**Rap guanine nucleotide exchange factor 2 (RAPGEF2) in Sus scrofa**

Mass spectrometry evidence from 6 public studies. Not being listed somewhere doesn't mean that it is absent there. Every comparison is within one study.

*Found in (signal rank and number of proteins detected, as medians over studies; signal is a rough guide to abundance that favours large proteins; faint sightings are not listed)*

* granulosa cells [rank 1000 of 4300 (1 study)]
* cerebral cortex [rank 1300 of 4600 (1 study)]
* caudate nucleus [rank 1500 of 5100 (1 study)]
* left ventricle [rank 3200 of 5000 (1 study)]
* left atrium [rank 3500 of 5200 (1 study)]
* right ventricle [rank 3400 of 5000 (1 study)]
* right atrium [rank 3500 of 5200 (1 study)]
* longissimus dorsi muscle [rank 3500 of 5100 (1 study)]
* pituitary gland [rank 4200 of 6400 (1 study)]
* pancreatic ductal organoids [rank 4900 of 8300 (1 study)]